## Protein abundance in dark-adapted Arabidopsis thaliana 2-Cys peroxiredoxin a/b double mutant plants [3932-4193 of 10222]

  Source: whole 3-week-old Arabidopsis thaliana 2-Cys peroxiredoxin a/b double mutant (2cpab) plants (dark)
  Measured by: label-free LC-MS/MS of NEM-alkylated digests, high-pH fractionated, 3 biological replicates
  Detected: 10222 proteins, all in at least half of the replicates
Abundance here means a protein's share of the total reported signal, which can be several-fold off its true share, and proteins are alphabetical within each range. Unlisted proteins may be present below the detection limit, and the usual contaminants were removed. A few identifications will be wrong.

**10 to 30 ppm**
  4CL1 (4-coumarate--CoA ligase 1)
  AGM1 (Arabinogalactan O-methyltransferase 1)
  AHA3 (ATPase 3, plasma membrane-type)
  AIG1 (P-loop containing nucleoside triphosphate hydrolases superfamily protein)
  AK1 (Aspartokinase 1, chloroplastic)
  AL2 (PHD finger protein ALFIN-LIKE 2)
  AP3M (AP-3 complex subunit mu)
  APK2 (Adenylyl-sulfate kinase 2, chloroplastic)
  APUM24 (Pumilio homolog 24)
  APX6 (Putative L-ascorbate peroxidase 6)
  ASY4 (DNA ligase-like protein)
  At1g05150 (Uncharacterized TPR repeat-containing protein At1g05150)
  At1g06900 (Nardilysin-like)
  At1g07040 (2-oxoadipate dioxygenase/decarboxylase, chloroplastic)
  At1g07210 (F10K1.8 protein)
  At1g08370 (mRNA-decapping enzyme-like protein)
  At1g08880 (Probable histone H2AXa)
  At1g09490 (At1g09490/F14J9_15)
  At1g14300 (Protein HGH1 homolog)
  At1g14820 (AT1G14820 protein)
  At1g18850 (F6A14.6 protein)
  At1g19525 (Pentatricopeptide repeat-containing protein At1g19525)
  At1g20400 (DUF1204 domain-containing protein)
  At1g25570 (Di-glucose binding protein with Leucine-rich repeat domain-containing protein)
  At1g27430 (GYF domain-containing protein)
  At1g33170 (Probable methyltransferase PMT18)
  At1g45207 (Remorin family protein)
  At1g50920 (Nucleolar GTP-binding protein 1)
  At1g53900 (eIF-2B GDP-GTP exchange factor subunit alpha)
  At1g56000 (AT1G56000 protein)
  At1g68300 (Adenine nucleotide alpha hydrolases-like superfamily protein)
  At1g75460 (ATP-dependent protease La (LON) domain protein)
  At1g77840 (Probable eukaryotic translation initiation factor 5-2)
  At1g79080 (Pentatricopeptide repeat-containing protein At1g79080, chloroplastic)
  At1g79890 (DNA helicase)
  At2g03420/T4M8.15 (Uncharacterized protein At2g03420)
  At2g15900 (Phox domain-containing protein)
  At2g20940 (At2g20940)
  At2g25430 (Putative clathrin assembly protein At2g25430)
  At2g29060 (GRAS family transcription factor)
  At2g33250 (At2g33250/F25I18.1)
  At2g34970 (eIF-2B GDP-GTP exchange factor subunit epsilon)
  At2g37240 (Thioredoxin-like protein AAED1, chloroplastic)
  At2g38710 (Uncharacterized protein At2g38710)
  At2g38780 (Cytochrome C oxidase subunit)
  At2g39440 (Ribonuclease H2 subunit C-like protein)
  AT2G44525 (NADH dehydrogenase [ubiquinone] 1 alpha subcomplex assembly factor 3)
  At2g46230 (At2g46230/T3F17.12)
  At3g02420 (AT3g02420/F16B3_5)
  At3g12760 (Defective in cullin neddylation protein)
  At3g13150 (Pentatricopeptide repeat-containing protein At3g13150)
  At3g15610 (Expressed protein)
  At3g19000 (2-oxoglutarate (2OG) and Fe(II)-dependent oxygenase superfamily protein)
  At3g25150 (Nuclear transport factor 2 (NTF2) family protein with RNA binding (RRM-RBD-RNP motifs) domain-containing protein)
  At3g29130 (KxDL motif protein)
  At3g49601 (Pre-mRNA-splicing factor)
  At3g55605 (At3g55605)
  At3g56160 (Sodium Bile acid symporter family)
  At3g58600 (Adaptin ear-binding coat-associated protein 1 NECAP-1)
  At4g01870 (TolB protein-like protein)
  At4g02010 (AT4g02010/T10M13_2)
  At4g02340 (AT4g02340 protein)
  At4g10000 (Thioredoxin family protein)
  At4g17270 (Putative MO25-like protein At4g17270)
  At4g18930 (Cyclic phosphodiesterase)
  At4g21110 (AT4g21110/F7J7_50)
  At4g23500 (Pectin lyase-like superfamily protein)
  At4g24170 (Kinesin-like protein)
  At4g24780 (Probable pectate lyase 18)
  At4g26210 (Copia-like retroelement pol polyprotein)
  At4g26650 (RNA-binding (RRM/RBD/RNP motifs) family protein)
  At4g27130 (Protein translation factor SUI1 homolog 1)
  At4g27340 (tRNA (guanine(37)-N(1))-methyltransferase 2)
  At4g28400 (Protein phosphatase 2C family protein)
  At4g30310 (FGGY family of carbohydrate kinase)
  At4g31570 (Nucleoporin)
  At5g01260 (Carbohydrate-binding-like fold)
  At5g05010 (Coatomer subunit delta)
  At5g05200 (Uncharacterized aarF domain-containing protein kinase At5g05200, chloroplastic)
  At5g06130 (Chaperone protein dnaJ-like protein)
  At5g07820 (Plant calmodulin-binding protein-like protein)
  AT5G07900 (Mitochondrial transcription termination factor family protein)
  At5g10950 (Tudor/PWWP/MBT superfamily protein)
  At5g14050 (U3 small nucleolar RNA-associated protein 18 homolog)
  At5g14240 (Thioredoxin superfamily protein)
  At5g15805 (Chaperone)
  At5g18550 (Zinc finger C-x8-C-x5-C-x3-H type family protein)
  At5g20970 (HSP20-like chaperones superfamily protein)
  At5g23535 (50S ribosomal protein L24)
  At5g24840 (tRNA (guanine-N(7)-)-methyltransferase)
  At5g35200 (Putative clathrin assembly protein At5g35200)
  At5g53330 (Proline-rich cell wall protein-like)
  ATG8I (Autophagy-related protein 8i)
  ATHM3 (Thioredoxin superfamily protein)
  ATL32 (RING-H2 finger protein ATL32)
  ATNITR2 (At5g62720)
  B''ALPHA (Serine/threonine protein phosphatase 2A regulatory subunit B''alpha)
  B'DELTA (Serine/threonine protein phosphatase 2A 55 kDa regulatory subunit B' delta isoform)
  BAK1 (BRI1-associated receptor kinase)
  BAM2 (Beta-amylase 2, chloroplastic)
  BCHC2 (BEACH domain-containing protein C2)
  BGLU10 (Beta-glucosidase 10)
  BHP (Serine/threonine-protein kinase 12)
  BLH1 (BEL1-like homeodomain protein 1)
  BSL2 (Serine/threonine-protein phosphatase)
  BZIP16 (bZIP transcription factor 16)
  CAM5 (Calmodulin 5)
  CER2 (Protein ECERIFERUM 2)
  CID3 (Polyadenylate-binding protein-interacting protein 3)
  CLASP (CLIP-associated protein)
  COG5 (Conserved oligomeric Golgi complex subunit 5)
  CPK12 (Calcium-dependent protein kinase 12)
  CS26 (S-sulfo-L-cysteine synthase (O-acetyl-L-serine-dependent), chloroplastic)
  CYP706A5 (At4g12310)
  CYP71B34 (Cytochrome P450 71B34)
  CYSD2 (Bifunctional L-3-cyanoalanine synthase/cysteine synthase D2)
  DCAF1 (DDB1- and CUL4-associated factor homolog 1)
  DGAT3 (Diacylglycerol O-acyltransferase 3)
  DGP3 (DAR GTPase 3, chloroplastic)
  DHNAT1 (1,4-dihydroxy-2-naphthoyl-CoA thioesterase 1)
  DRG1 (Developmentally-regulated G-protein 1)
  EIP9 (AT5G64360 protein)
  EMB1273 (Embryo defective 1273)
  EXO70-G1 (Exocyst subunit Exo70 family protein)
  EXPB3 (Expansin B3)
  F13I12.100 (Beta-D-glucan exohydrolase-like protein)
  F26K9_240 (At3g62810)
  F4F15.90 (ARM repeat superfamily protein)
  F9F8.12 (Outer membrane OMP85 family protein)
  FBN5 (Fibrillin-5, chloroplastic)
  FLN1 (Fructokinase-like 1, chloroplastic)
  FPS2 (Farnesyl pyrophosphate synthase 2)
  FRS12 (Protein FAR1-RELATED SEQUENCE 12)
  FRUCT5 (Beta-fructofuranosidase 5)
  FTSH3 (ATP-dependent zinc metalloprotease FTSH 3, mitochondrial)
  GAMMACA1 (Gamma carbonic anhydrase 1, mitochondrial)
  GAUT13 (Hexosyltransferase)
  GB210 (Nuclear pore complex protein GP210)
  GC1 (Golgin candidate 1)
  GDPD5 (Glycerophosphodiester phosphodiesterase GDPD5)
  GG1 (Guanine nucleotide-binding protein subunit gamma 1)
  GLDH (L-galactono-1,4-lactone dehydrogenase, mitochondrial)
  GOS12 (Golgi SNAP receptor complex member 1-2)
  GPX7 (Putative glutathione peroxidase 7, chloroplastic)
  GRXS15 (Monothiol glutaredoxin-S15, mitochondrial)
  GTL1 (GT-2-like 1)
  HAG2 (Histone acetyltransferase type B catalytic subunit)
  HEXO1 (Beta-hexosaminidase 1)
  HSP70-14 (Heat shock 70 kDa protein 14)
  IDD5 (Protein indeterminate-domain 5, chloroplastic)
  ILL1 (IAA-amino acid hydrolase ILR1-like 1)
  IQD28 (Protein IQ-DOMAIN 28)
  ISS1 (Aromatic aminotransferase ISS1)
  ITPK1 (Inositol-tetrakisphosphate 1-kinase 1)
  JMJD5 (2-oxoglutarate (2OG) and Fe(II)-dependent oxygenase superfamily protein)
  KDSA2 (2-dehydro-3-deoxyphosphooctonate aldolase 2)
  KEA3 (K(+) efflux antiporter 3, chloroplastic)
  KELP (RNA polymerase II transcriptional coactivator KELP)
  LESV (Protein LIKE EARLY STARVATION, chloroplastic)
  MAH20.14 (Calcium-binding EF hand family protein)
  MBF1A (Multiprotein-bridging factor 1a)
  MCI2.1 (P-loop containing nucleoside triphosphate hydrolases superfamily protein)
  MES3 (Methylesterase 3)
  MKK4 (Mitogen-activated protein kinase kinase 4)
  MNC17.5 (Elongin-C)
  MNS1 (Mannosyl-oligosaccharide 1,2-alpha-mannosidase MNS1)
  MORF5 (Multiple organellar RNA editing factor 5, chloroplastic/mitochondrial)
  MOS1 (Protein MODIFIER OF SNC1 1)
  MPK6 (Mitogen-activated protein kinase 6)
  MQN23.20 (Transmembrane protein)
  MTERF8 (Transcription termination factor MTERF8, chloroplastic)
  MTI20.22 (GTP binding protein-like)
  MVA3.2 (GPI inositol-deacylase)
  MVP1 (Inactive GDSL esterase/lipase-like protein 25)
  MWD22.2 (AT5G51080 protein)
  MYH9.10 (Protein kinase family protein)
  MYN8.5 (LOW protein: zinc finger CCCH domain protein)
  MZN1.9 (Selenoprotein, Rdx type)
  NFXL1 (NF-X-like 1)
  NOT11 (CCR4-NOT transcription complex subunit 11)
  NUDT26 (Nudix hydrolase 26, chloroplastic)
  NUP35 (Nuclear pore complex protein NUP35)
  OBE4 (Protein OBERON 4)
  OEP21A (Outer envelope pore protein 21A, chloroplastic)
  P4H4 (Probable prolyl 4-hydroxylase 4)
  PAHX (Phytanoyl-CoA dioxygenase)
  PBD1 (Proteasome subunit beta type-2-A)
  PECT1 (Ethanolamine-phosphate cytidylyltransferase)
  PEP (RNA-binding KH domain-containing protein PEPPER)
  PER51 (Peroxidase 51)
  PERK15 (Proline-rich receptor-like protein kinase PERK15)
  PES1 (Phytyl ester synthase 1, chloroplastic)
  PIP1.4 (Probable aquaporin PIP1-4)
  PLC4 (Phosphoinositide phospholipase C 4)
  PLP3B (Thioredoxin domain-containing protein PLP3B)
  PMP22 (Peroxisomal membrane protein PMP22)
  POSF21 (Probable transcription factor PosF21)
  PRA1F3 (PRA1 family protein F3)
  PRS5 (ribose-phosphate diphosphokinase)
  PSRP6 (Plastid-specific 50S ribosomal protein 6)
  PTB3 (Polypyrimidine tract-binding protein 3)
  PUB44 (U-box domain-containing protein 44)
  PUMP2 (Mitochondrial uncoupling protein 2)
  PUMP5 (Mitochondrial uncoupling protein 5)
  PUMY (Pseudouridine-5'-phosphate glycosidase)
  RABA2D (Ras-related protein RABA2d)
  RBL10 (RHOMBOID-like protein 10, chloroplastic)
  RD19A (Cysteine protease RD19A)
  RECG1 (ATP-dependent DNA helicase homolog RECG1, chloroplastic/mitochondrial)
  RH21 (DEAD-box ATP-dependent RNA helicase 21)
  RH6 (DEAD-box ATP-dependent RNA helicase 6)
  RHM3 (Rhamnose biosynthesis 3)
  RLP29 (Receptor like protein 29)
  RLP54 (Receptor-like protein 54)
  RPA3A (Replication protein A 14 kDa subunit A)
  RPI2 (Probable ribose-5-phosphate isomerase 2)
  RPL30C (Large ribosomal subunit protein eL30x)
  RPT4A (26S proteasome regulatory subunit 10B homolog A)
  RTNLB8 (Reticulon-like protein B8)
  SBE2.1 (1,4-alpha-glucan-branching enzyme 2-1, chloroplastic/amyloplastic)
  SEC16B (Protein transport protein SEC16B homolog)
  SEC5A (Exocyst complex component SEC5A)
  SEC61G1 (Protein transport protein Sec61 subunit gamma-1)
  SEU (Transcriptional corepressor SEUSS)
  SK2 (shikimate kinase)
  SNL3 (SIN3-like 3)
  SOBIR1 (Leucine-rich repeat receptor-like serine/threonine/tyrosine-protein kinase SOBIR1)
  SPK1 (Guanine nucleotide exchange factor SPIKE 1)
  SR1IP1 (BTB/POZ domain-containing protein SR1IP1)
  SSL10 (Protein STRICTOSIDINE SYNTHASE-LIKE 10)
  STT3A (Dolichyl-diphosphooligosaccharide--protein glycosyltransferase subunit STT3A)
  SWO1 (Protein SWOLLEN 1)
  SYNC3 (Asparagine--tRNA ligase, cytoplasmic 3)
  SYP52 (Syntaxin of plants 52)
  T12P18.20 (Putative U3 small nucleolar ribonucleoprotein)
  T16O9.18 (Class I peptide chain release factor)
  T1E3_70 (Aspartyl aminopeptidase)
  T20N10_10 (Ribosomal protein L1p/L10e family)
  TCP22 (Transcription factor TCP22)
  TDX (TPR repeat-containing thioredoxin TDX)
  TIC21 (Protein TIC 21, chloroplastic)
  TKPR1 (Tetraketide alpha-pyrone reductase 1)
  TOM20-4 (Translocase of outer membrane 20-4)
  TRS120 (Trafficking protein particle complex II-specific subunit 120 homolog)
  UEV1A (Ubiquitin-conjugating enzyme E2 variant 1A)
  UGE1 (Bifunctional UDP-glucose 4-epimerase and UDP-xylose 4-epimerase 1)
  UPF1 (Regulator of nonsense transcripts 1 homolog)
  VIP2 (Protein PAF1 homolog)
  VPS53 (Vacuolar protein sorting-associated protein 53 A)
  VPS9A (Vacuolar protein sorting-associated protein 9A)
  VTE4 (Tocopherol O-methyltransferase, chloroplastic)
  VTI12 (Vesicle transport v-SNARE 12)
  WAP (WPP domain-associated protein)
  XCP1 (Cysteine protease XCP1)
  XID (Myosin XI D)
  XK1 (D-ribulose kinase)
  XRCC4 (DNA repair protein XRCC4)
  XTH16 (Probable xyloglucan endotransglucosylase/hydrolase protein 16)
  XXT2 (Xyloglucan 6-xylosyltransferase 2)
  YBEY (Endoribonuclease YBEY, chloroplastic)
  YLMG1-1 (YlmG homolog protein 1-1, chloroplastic)
  ZCW7 (ZCW7)